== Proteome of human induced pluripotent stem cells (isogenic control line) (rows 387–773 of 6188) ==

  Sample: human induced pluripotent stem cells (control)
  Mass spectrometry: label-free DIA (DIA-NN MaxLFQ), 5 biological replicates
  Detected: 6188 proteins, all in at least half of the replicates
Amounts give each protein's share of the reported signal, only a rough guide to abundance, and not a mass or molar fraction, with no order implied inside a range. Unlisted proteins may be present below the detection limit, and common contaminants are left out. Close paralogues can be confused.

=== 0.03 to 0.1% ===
  ACAT2
  ACLY
  ACO2
  ACSL3
  ACTA1
  ACTN1
  ACTR2
  ADAR
  ADD1
  AK2
  ALDH7A1
  ANP32A
  ANXA6
  APLP2
  ARHGDIA
  ARPC3
  ATAD3A
  ATP1B1
  C11orf98
  CALD1
  CAND1
  CAPRIN1
  CAPZA1
  CCAR2
  CDC42
  CDK1
  CKB
  CLIC1
  CLIC4
  CNP
  COX5B
  COX6C
  CPOX
  CSDE1
  CSNK2A1
  CTBP2
  CTTN
  DBN1
  DDX18
  DDX3X
  DHCR7
  DHX15
  DHX9
  DLD
  DLST
  DNAJA1
  DNAJC7
  DPY30
  ECH1
  EEF1B2
  EIF2S1
  EIF2S3
  EIF3C
  EIF3F
  EIF3G
  EIF3H
  EIF3I
  EIF3K
  EIF4A3
  EIF4G1
  EIF6
  EMD
  EPB41L2
  EPCAM
  EPHX1
  EPRS1
  ESD
  ESRP1
  F11R
  FAM136A
  FAM162A
  FEN1
  FGF2
  FLNB
  FXR1
  G3BP2
  GALNT2
  GARS1
  GART
  GATD3
  GLDC
  GLO1
  GLUD1
  GNAI2
  GOT2
  GSPT1
  H1-1
  H4C1
  HADHA
  HADHB
  HDAC2
  HELLS
  HINT1
  HLA-C
  HMGB2
  HNRNPA0
  HNRNPA3
  HNRNPAB
  HNRNPL
  HSD17B10
  HSD3B1
  HSPA1A/HSPA1B
  HSPA4
  IDH2
  ILF2
  IMMT
  IVD
  JUP
  KARS1
  KRT19
  L1TD1
  LAMP1
  LASP1
  LBR
  LDHA
  LGMN
  LMAN1
  LSS
  MARCKSL1
  MARS1
  MATR3
  MDH1
  ME2
  MFGE8
  MRPL11
  MRPS14
  MRPS18B
  MRPS22
  MRPS23
  MRPS27
  MRPS30
  MSH3
  MSN
  MT-CO2
  MT1X
  MTCH2
  MTHFD1
  MTX2
  MYBBP1A
  MYH10
  MYL3
  NAP1L1
  NARS1
  NDC1
  NDUFB10
  NDUFV1
  NES
  NOMO2
  NPTN
  NUDT21
  ORC2
  OXA1L
  PA2G4
  PABPC4
  PCBP2
  PDHB
  PEBP1
  PFAS
  PGAM5
  PGD
  PHGDH
  PLD3
  PMPCA
  PPT1
  PRDX5
  PRDX6
  PRMT1
  PRPF19
  PRPS1
  PSMA3
  PSMA4
  PSMA5
  PSMA7
  PSMB4
  PSMB6
  PSMC1
  PSMC3
  PSMC4
  PSMC6
  PSMD1
  PSMD2
  PSMD6
  RAB10
  RAB13
  RAB5C
  RALA
  RANBP2
  RANGAP1
  RARS1
  RBM4
  RPL22L1
  RPL36AL
  RRBP1
  RRP1B
  RTCB
  RTN3
  RUVBL2
  S100A16
  SACM1L
  SARNP
  SEC11A
  SEPTIN2
  SF1
  SF3B3
  SFXN1
  SLC25A1
  SLC25A13
  SLC25A5
  SNRNP70
  SNRPB/SNRPN
  SNRPD2
  SNRPD3
  SNRPF
  SPARC
  SPCS2
  SRRM2
  SRRT
  SRSF1
  SRSF5
  SRSF7
  ST13
  STT3A
  STX18
  SUCLG1
  TARDBP
  TFAM
  THRAP3
  TIMM13
  TIMM50
  TMEM41B
  TMX1
  TNPO1
  TPP1
  TPT1
  TRA2B
  TUBB2A
  TXNL1
  UBA1
  UBE2I
  UBE2N
  UBQLN1
  UGGT1
  UQCRQ
  VAPB
  VCL
  VDAC1
  VIM
  WDR1
  XPO1
  YWHAB
  YWHAH
  ZYX

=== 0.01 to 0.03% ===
  ACSL4
  AIFM1
  AIMP1
  AP2S1
  APEX1
  APMAP
  ARID3B
  ATIC
  ATP6AP1
  CCAR1
  CCDC124
  CCDC47
  CHCHD3
  CHD4
  CKMT1A
  CLPX
  CNDP2
  CNN2
  CNPY3
  COPA
  CPVL
  CRYZ
  CSE1L
  CSRP2
  CYP51A1
  DDB1
  DDX39A
  DLAT
  EDF1
  EIF3L
  ELOC
  ETFB
  FAM3C
  FARSB
  FBL
  FH
  FTH1
  GLRX3
  GMPS
  GRSF1
  HACD3
  HDLBP
  HLA-A
  HNRNPR
  IDH3A
  IGF2R
  ITGB5
  KRAS
  LARP1
  LARS1
  LAS1L
  LIN7A
  LRRC47
  LSM7
  LYAR
  MANF
  MDN1
  METAP2
  MIX23
  MMGT1
  MOGS
  MRPL1
  MRPL15
  MRPL22
  MRPL33
  MRPL37
  MRPL39
  MRPS9
  MTA3
  MYEF2
  MYL12B/MYL12A
  NCLN
  NDUFA13
  NDUFA5
  NDUFB9
  NDUFS2
  NIPSNAP1
  NLN
  NUDC
  NUP155
  NUP214
  NUP62
  OGDH
  OPA1
  OTUB1
  PCK2
  PDLIM1
  PHF5A
  PMPCB
  PNO1
  POLR1G
  POR
  PPIF
  PPP1CA
  PSMA2
  PSMB1
  PSMB5
  PSMC2
  PSMC5
  PSMD3
  PSMD7
  PSME3
  PTPN1
  PUF60
  RAB14
  RAB6A
  RAD23B
  RBM3
  RCN2
  SDHA
  SEC22B
  SEPTIN7
  SMARCC1
  SNRNP200
  SPTLC1
  SSR1
  SSR4
  STRAP
  TALDO1
  TCOF1
  TIMM10
  TM9SF2
  TMED4
  TMEM205
  TMEM30A
  TPR
  TRMT10C
  U2AF1
  UBAP2L
  USO1
  VASP
  WDR18
  XRN2
  YME1L1
  YTHDC2